# Proteome of an Escherichia coli tusA deletion strain compared with its parent, under anaerobic nitrate growth

A tusA deletion strain from the Keio collection was compared with its parent BW25113, both grown anaerobically in LB with nitrate. TusA accepts sulfur from the cysteine desulfurase IscS and passes it on toward the mnm5s2U34 modification of tRNAs that read lysine, glutamate and glutamine codons. Loss of this modification alters how efficiently some mRNAs are translated. The study links TusA loss to lower levels of the iron regulator Fur, iron accumulation and fewer iron-sulfur clusters.

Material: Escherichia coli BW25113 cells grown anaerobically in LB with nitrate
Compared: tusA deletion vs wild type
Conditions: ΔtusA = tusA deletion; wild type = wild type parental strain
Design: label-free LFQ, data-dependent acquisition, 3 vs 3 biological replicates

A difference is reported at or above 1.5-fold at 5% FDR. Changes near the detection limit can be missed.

Of 1482 proteins compared, 199 were higher and 212 lower in “ΔtusA” than in “wild type”.

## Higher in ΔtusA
ygfK: 62-fold, 3/3 agree
ygeY: 33-fold, 3/3 agree
gatC: 12-fold, 3/3 agree
ygeW: 9.4-fold, 3/3 agree
yjiM: 8.1-fold, 3/3 agree
hycE: 7.9-fold, 3/3 agree
ykgE: 7.7-fold, 3/3 agree
hybA: 7.1-fold, 3/3 agree
ykgF: 5.4-fold, 3/3 agree
fdnH: 4.4-fold, 3/3 agree
ykgG: 4.3-fold, 3/3 agree
grxC: 4.1-fold, 3/3 agree
yedE: 4-fold, 3/3 agree
fdoH: 4-fold, 3/3 agree
cspD: 3.9-fold, 3/3 agree
ubiU: 3.7-fold, 3/3 agree
miaB: 3.7-fold, 3/3 agree
copA: 3.3-fold, 3/3 agree
hybO: 3.2-fold, 3/3 agree
gatD: 3-fold, 3/3 agree
treB: 3-fold, 3/3 agree
ydiH: 3-fold, 3/3 agree
gatA: 3-fold, 3/3 agree
fdhF: 3-fold, 3/3 agree
sdaB: 2.8-fold, 3/3 agree
srlB: 2.8-fold, 3/3 agree
ybjX: 2.8-fold, 3/3 agree
pspE: 2.8-fold, 3/3 agree
ogt: 2.7-fold, 3/3 agree
hycI: 2.6-fold, 3/3 agree
preT: 2.6-fold, 3/3 agree
yoaG: 2.4-fold, 3/3 agree
rstA: 2.4-fold, 3/3 agree
speG: 2.4-fold, 3/3 agree
moaB: 2.3-fold, 3/3 agree
cfa: 2.3-fold, 3/3 agree
hybD: 2.3-fold, 3/3 agree
nuoE: 2.2-fold, 3/3 agree
adiA: 2.2-fold, 3/3 agree
ycdX: 2.2-fold, 3/3 agree
bamD: 2.1-fold, 3/3 agree
fimC: 2.1-fold, 3/3 agree
yrdA: 2.1-fold, 3/3 agree
gatZ: 2.1-fold, 3/3 agree
ydcF: 2.1-fold, 3/3 agree
mtfA: 2.1-fold, 3/3 agree
lipA: 2-fold, 3/3 agree
nuoG: 2-fold, 3/3 agree
sseB: 2-fold, 3/3 agree
mnmA: 2-fold, 3/3 agree
mnmG: 2-fold, 3/3 agree
yecA: 2-fold, 3/3 agree
cspA: 2-fold, 3/3 agree
yajC: 2-fold, 3/3 agree
yciH: 2-fold, 3/3 agree
ymgD: 2-fold, 3/3 agree
ftnA: 1.9-fold, 3/3 agree
nuoI: 1.9-fold, 3/3 agree
narJ: 1.9-fold, 3/3 agree
moaC: 1.9-fold, 3/3 agree
obgE: 1.9-fold, 3/3 agree
ygiS: 1.9-fold, 3/3 agree
deaD: 1.9-fold, 3/3 agree
menD: 1.9-fold, 3/3 agree
preA: 1.9-fold, 3/3 agree
nuoL: 1.9-fold, 3/3 agree
gatB: 1.8-fold, 3/3 agree
gltX: 1.8-fold, 3/3 agree
nuoA: 1.8-fold, 3/3 agree
narP: 1.8-fold, 3/3 agree
moaD: 1.8-fold, 3/3 agree
yecJ: 1.8-fold, 3/3 agree
ychN: 1.8-fold, 3/3 agree
pal: 1.8-fold, 3/3 agree
fumB: 1.8-fold, 3/3 agree
hypB: 1.8-fold, 3/3 agree
pyrF: 1.8-fold, 3/3 agree
yccF: 1.8-fold, 3/3 agree
ansB: 1.8-fold, 3/3 agree
lptE: 1.8-fold, 3/3 agree
mnmC: 1.8-fold, 3/3 agree
iadA: 1.8-fold, 3/3 agree
nirD: 1.8-fold, 3/3 agree
lpoA: 1.8-fold, 3/3 agree
iscA: 1.8-fold, 3/3 agree
rsmG: 1.8-fold, 3/3 agree
yggS: 1.7-fold, 3/3 agree
lrhA: 1.7-fold, 3/3 agree
nuoF: 1.7-fold, 3/3 agree
nikA: 1.7-fold, 3/3 agree
pdxH: 1.7-fold, 3/3 agree
sdaC: 1.7-fold, 3/3 agree
moaE: 1.7-fold, 3/3 agree
nuoB: 1.7-fold, 3/3 agree
ybhC: 1.7-fold, 3/3 agree
dmsD: 1.7-fold, 3/3 agree
ibpA: 1.7-fold, 3/3 agree
bamA: 1.7-fold, 3/3 agree
potD: 1.7-fold, 3/3 agree
yciA: 1.7-fold, 3/3 agree
rlmN: 1.7-fold, 3/3 agree
trmL: 1.7-fold, 3/3 agree
hemN: 1.7-fold, 3/3 agree
ppiC: 1.7-fold, 3/3 agree
hypE: 1.7-fold, 3/3 agree
proXp-y: 1.7-fold, 2/2 agree
lysS: 1.6-fold, 3/3 agree
purR: 1.6-fold, 3/3 agree
yjdM: 1.6-fold, 3/3 agree
rlmA: 1.6-fold, 3/3 agree
yggN: 1.6-fold, 3/3 agree
pfkA: 1.6-fold, 3/3 agree
udk: 1.6-fold, 3/3 agree
rdgB: 1.6-fold, 3/3 agree
cysZ: 1.6-fold, 3/3 agree
tolC: 1.6-fold, 3/3 agree
pta: 1.6-fold, 3/3 agree
csiE: 1.6-fold, 3/3 agree
lpxD: 1.6-fold, 3/3 agree
ldcA: 1.6-fold, 3/3 agree
slyB: 1.6-fold, 3/3 agree
wbbI: 1.6-fold, 3/3 agree
menF: 1.6-fold, 3/3 agree
rcsF: 1.6-fold, 3/3 agree
ppsA: 1.6-fold, 3/3 agree
mrp: 1.6-fold, 3/3 agree
yggU: 1.6-fold, 3/3 agree
dnaN: 1.6-fold, 3/3 agree
rimO: 1.6-fold, 3/3 agree
fumA: 1.6-fold, 3/3 agree
mipA: 1.6-fold, 3/3 agree
treC: 1.6-fold, 3/3 agree
yfeX: 1.6-fold, 3/3 agree
ymjA: 1.6-fold, 3/3 agree
lolB: 1.6-fold, 3/3 agree
nirB: 1.6-fold, 3/3 agree
avtA: 1.6-fold, 3/3 agree
fusA: 1.6-fold, 3/3 agree
dcd: 1.6-fold, 3/3 agree
grxD: 1.5-fold, 3/3 agree
yfeY: 1.5-fold, 3/3 agree
galT: 1.5-fold, 3/3 agree
lysA: 1.5-fold, 3/3 agree
ybiS: 1.5-fold, 3/3 agree
evgA: 1.5-fold, 3/3 agree
manA: 1.5-fold, 3/3 agree
rnb: 1.5-fold, 3/3 agree
acrB: 1.5-fold, 3/3 agree
ptsH: 1.5-fold, 3/3 agree
hflD: 1.5-fold, 3/3 agree
rodZ: 1.5-fold, 3/3 agree
gstA: 1.5-fold, 3/3 agree
menC: 1.5-fold, 3/3 agree
bamB: 1.5-fold, 3/3 agree
cysE: 1.5-fold, 3/3 agree
kdsC: 1.5-fold, 3/3 agree
hypD: 1.5-fold, 3/3 agree
cysM: 1.5-fold, 3/3 agree
yfgJ: 1.5-fold, 3/3 agree
purD: 1.5-fold, 3/3 agree
maeA: 1.5-fold, 3/3 agree
dkgB: 1.5-fold, 3/3 agree
speE: 1.5-fold, 3/3 agree
ompT: 1.5-fold, 3/3 agree
prmA: 1.5-fold, 3/3 agree

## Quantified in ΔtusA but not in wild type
torC: 3/3 replicates
ulaR: 3/3 replicates
eptC: 3/3 replicates
hycA: 3/3 replicates
aegA: 3/3 replicates
yqjG: 3/3 replicates
uacR: 3/3 replicates
yqeB: 3/3 replicates
agaV: 3/3 replicates
hycB: 3/3 replicates
ygeX: 3/3 replicates
ydjI: 3/3 replicates
eutL: 3/3 replicates
uspC: 3/3 replicates
yajD: 3/3 replicates
dgcJ: 3/3 replicates
citE: 3/3 replicates
ibpB: 3/3 replicates
dpiA: 3/3 replicates
yaiI: 3/3 replicates
ygfM: 3/3 replicates
yqiA: 3/3 replicates
ybiA: 3/3 replicates
rpiR: 3/3 replicates
hycF: 3/3 replicates
purE: 3/3 replicates
ssnA: 3/3 replicates
appA: 3/3 replicates
mdoB: 3/3 replicates
mutL: 3/3 replicates
sfsA: 3/3 replicates
yodC: 3/3 replicates
dcm: 3/3 replicates
waaG: 3/3 replicates

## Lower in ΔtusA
rpmF: 71-fold, 3/3 agree
tdcE: 26-fold, 3/3 agree
norV: 23-fold, 2/2 agree
tdcB: 16-fold, 3/3 agree
osmY: 15-fold, 3/3 agree
tdcF: 14-fold, 3/3 agree
tdcG: 13-fold, 2/2 agree
thrA: 11-fold, 3/3 agree
yegP: 8.7-fold, 3/3 agree
yahO: 8.5-fold, 3/3 agree
gadC: 7.9-fold, 3/3 agree
rpsU: 7.7-fold, 3/3 agree
rpmH: 7.5-fold, 3/3 agree
ycaC: 7.3-fold, 3/3 agree
dps: 6.8-fold, 3/3 agree
tdcC: 6.5-fold, 3/3 agree
ilvD: 6-fold, 3/3 agree
acnA: 5.4-fold, 3/3 agree
gadB: 5.3-fold, 3/3 agree
ybaY: 5.2-fold, 3/3 agree
osmC: 5.2-fold, 3/3 agree
yahK: 5.1-fold, 3/3 agree
aidB: 4.9-fold, 3/3 agree
yjbJ: 4.8-fold, 3/3 agree
nanY: 4.7-fold, 3/3 agree
rlmM: 4.7-fold, 2/2 agree
dadA: 4.4-fold, 3/3 agree
frdB: 4.3-fold, 3/3 agree
sufA: 4-fold, 3/3 agree
yhcN: 4-fold, 3/3 agree
thrB: 3.9-fold, 2/2 agree
psiF: 3.8-fold, 3/3 agree
ghoS: 3.7-fold, 3/3 agree
osmE: 3.6-fold, 3/3 agree
pgl: 3.6-fold, 3/3 agree
fic: 3.5-fold, 3/3 agree
glsA1: 3.4-fold, 3/3 agree
modA: 3.4-fold, 3/3 agree
ilvE: 3.4-fold, 3/3 agree
yedP: 3.4-fold, 3/3 agree
yeaG: 3.4-fold, 3/3 agree
ycgB: 3.4-fold, 3/3 agree
sodA: 3.4-fold, 3/3 agree
kbp: 3.3-fold, 3/3 agree
talA: 3.1-fold, 3/3 agree
tktB: 2.9-fold, 3/3 agree
yghA: 2.9-fold, 3/3 agree
sra: 2.9-fold, 3/3 agree
elaB: 2.8-fold, 3/3 agree
ybgS: 2.8-fold, 2/2 agree
dkgA: 2.8-fold, 3/3 agree
yqjD: 2.7-fold, 3/3 agree
qorA: 2.7-fold, 3/3 agree
rpsT: 2.7-fold, 3/3 agree
sodC: 2.7-fold, 3/3 agree
gcvT: 2.7-fold, 3/3 agree
pliG: 2.6-fold, 3/3 agree
dmsA: 2.6-fold, 3/3 agree
serA: 2.6-fold, 3/3 agree
aceB: 2.6-fold, 3/3 agree
ygaM: 2.6-fold, 3/3 agree
nanK: 2.6-fold, 3/3 agree
ynhG: 2.5-fold, 3/3 agree
ahr: 2.5-fold, 3/3 agree
cbpA: 2.5-fold, 3/3 agree
poxB: 2.4-fold, 3/3 agree
uxaC: 2.4-fold, 3/3 agree
sufS: 2.4-fold, 3/3 agree
uspG: 2.4-fold, 3/3 agree
emrA: 2.4-fold, 2/2 agree
thrC: 2.3-fold, 3/3 agree
yhbW: 2.3-fold, 3/3 agree
malP: 2.3-fold, 3/3 agree
ybdK: 2.3-fold, 2/2 agree
yqhD: 2.3-fold, 3/3 agree
ybjP: 2.3-fold, 3/3 agree
ytfE: 2.3-fold, 3/3 agree
bolA: 2.3-fold, 3/3 agree
fabI: 2.2-fold, 3/3 agree
tcyJ: 2.2-fold, 3/3 agree
fdoG: 2.2-fold, 3/3 agree
sdhA: 2.2-fold, 3/3 agree
frdA: 2.2-fold, 3/3 agree
aceA: 2.2-fold, 3/3 agree
malM: 2.2-fold, 3/3 agree
yaeP: 2.2-fold, 3/3 agree
deoA: 2.2-fold, 3/3 agree
amn: 2.2-fold, 3/3 agree
yebF: 2.1-fold, 3/3 agree
ldcC: 2.1-fold, 3/3 agree
hmp: 2.1-fold, 3/3 agree
azoR: 2.1-fold, 3/3 agree
mglB: 2.1-fold, 3/3 agree
bfr: 2.1-fold, 3/3 agree
wrbA: 2.1-fold, 3/3 agree
katG: 2.1-fold, 3/3 agree
carB: 2.1-fold, 3/3 agree
groES: 2.1-fold, 3/3 agree
gabD: 2.1-fold, 3/3 agree
uxuA: 2-fold, 3/3 agree
ydgH: 2-fold, 3/3 agree
sdhB: 2-fold, 3/3 agree
rpmA: 2-fold, 3/3 agree
sufC: 2-fold, 3/3 agree
deoC: 2-fold, 3/3 agree
icd: 2-fold, 3/3 agree
rapA: 2-fold, 3/3 agree
sufD: 2-fold, 3/3 agree
gcvH: 2-fold, 2/2 agree
yehZ: 2-fold, 3/3 agree
acnB: 2-fold, 3/3 agree
hdhA: 2-fold, 3/3 agree
cysP: 2-fold, 3/3 agree
pheT: 1.9-fold, 3/3 agree
gcd: 1.9-fold, 3/3 agree
ydeN: 1.9-fold, 3/3 agree
ygiW: 1.9-fold, 3/3 agree
yhhA: 1.9-fold, 3/3 agree
curA: 1.9-fold, 3/3 agree
otsB: 1.9-fold, 3/3 agree
hdeD: 1.9-fold, 3/3 agree
prlC: 1.9-fold, 3/3 agree
otsA: 1.9-fold, 3/3 agree
nanQ: 1.9-fold, 3/3 agree
ytfQ: 1.9-fold, 3/3 agree
msrA: 1.9-fold, 3/3 agree
pheS: 1.9-fold, 3/3 agree
nanA: 1.9-fold, 3/3 agree
nanE: 1.9-fold, 3/3 agree
proX: 1.8-fold, 3/3 agree
rplV: 1.8-fold, 3/3 agree
gltA: 1.8-fold, 3/3 agree
malK: 1.8-fold, 3/3 agree
proV: 1.8-fold, 3/3 agree
smpB: 1.8-fold, 3/3 agree
sufB: 1.8-fold, 3/3 agree
ybeL: 1.8-fold, 3/3 agree
yajO: 1.8-fold, 3/3 agree
yagF: 1.8-fold, 3/3 agree
iscR: 1.8-fold, 3/3 agree
malE: 1.8-fold, 3/3 agree
yfbU: 1.8-fold, 3/3 agree
guaA: 1.8-fold, 3/3 agree
hcxB: 1.8-fold, 3/3 agree
gabT: 1.8-fold, 3/3 agree
erfK: 1.8-fold, 3/3 agree
mtlD: 1.8-fold, 3/3 agree
rpsR: 1.8-fold, 3/3 agree
rpsN: 1.8-fold, 3/3 agree
glpB: 1.8-fold, 3/3 agree
rlmE: 1.8-fold, 3/3 agree
metE: 1.8-fold, 3/3 agree
tas: 1.8-fold, 3/3 agree
lrp: 1.8-fold, 3/3 agree
btsT: 1.8-fold, 3/3 agree
chrR: 1.8-fold, 3/3 agree
alaC: 1.7-fold, 3/3 agree
napA: 1.7-fold, 3/3 agree
pepQ: 1.7-fold, 3/3 agree
sbmC: 1.7-fold, 3/3 agree
sucD: 1.7-fold, 3/3 agree
tam: 1.7-fold, 3/3 agree
argG: 1.7-fold, 3/3 agree
ghrB: 1.7-fold, 3/3 agree
gpsA: 1.7-fold, 3/3 agree
rlmG: 1.7-fold, 3/3 agree
artI: 1.7-fold, 3/3 agree
glnA: 1.7-fold, 3/3 agree
yiiM: 1.7-fold, 3/3 agree
dctA: 1.6-fold, 3/3 agree
dcyD: 1.6-fold, 3/3 agree
hpf: 1.6-fold, 3/3 agree
yfiF: 1.6-fold, 3/3 agree
ivy: 1.6-fold, 3/3 agree
aldA: 1.6-fold, 3/3 agree
rplW: 1.6-fold, 3/3 agree
dsdA: 1.6-fold, 3/3 agree
glpD: 1.6-fold, 3/3 agree
fumC: 1.6-fold, 3/3 agree
lpdA: 1.6-fold, 3/3 agree
panB: 1.6-fold, 3/3 agree
cyoA: 1.6-fold, 3/3 agree
pgk: 1.6-fold, 3/3 agree
kdgK: 1.6-fold, 3/3 agree
ybgI: 1.6-fold, 3/3 agree
rpmD: 1.6-fold, 3/3 agree
rpmC: 1.6-fold, 3/3 agree
treA: 1.6-fold, 3/3 agree
gdhA: 1.6-fold, 3/3 agree
yhhW: 1.6-fold, 3/3 agree
gpmA: 1.6-fold, 3/3 agree
accB: 1.6-fold, 3/3 agree
ypfJ: 1.6-fold, 2/2 agree
pepA: 1.5-fold, 3/3 agree
uxaA: 1.5-fold, 3/3 agree
yaaA: 1.5-fold, 3/3 agree
map: 1.5-fold, 3/3 agree
rnpA: 1.5-fold, 3/3 agree
rof: 1.5-fold, 3/3 agree
yajL: 1.5-fold, 3/3 agree
glpA: 1.5-fold, 3/3 agree
rpsG: 1.5-fold, 3/3 agree
glcB: 1.5-fold, 3/3 agree
hslU: 1.5-fold, 3/3 agree
epmA: 1.5-fold, 3/3 agree

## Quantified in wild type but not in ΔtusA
rclA: 3/3 replicates
tar: 3/3 replicates
fliA: 3/3 replicates
yhbO: 3/3 replicates
tsr: 3/3 replicates
flgH: 3/3 replicates
tusA: 3/3 replicates

Threonine-degradation enzymes of the tdc operon are lower in the mutant, together with acid-resistance proteins GadB and GadC and general stress proteins Dps, OsmY and OsmC. Three small, basic ribosomal proteins, bL32, bL34 and bS21, also fall sharply. Subunits of hydrogenases and formate dehydrogenases rise, among them HybA, HybO, HycE, FdnH, FdoH and FdhF; a mnmA deletion, which blocks the same tRNA modification, shows largely similar changes.